# DGDG 17:2_18:4

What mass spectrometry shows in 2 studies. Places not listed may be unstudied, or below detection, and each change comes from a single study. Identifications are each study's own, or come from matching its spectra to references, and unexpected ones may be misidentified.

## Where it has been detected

aerial parts (Arabidopsis thaliana): 1 study
fruit (Fragaria x ananassa): 1 study
aerial parts (Oryza sativa): 1 study
aerial parts (Solanum melongena): 1 study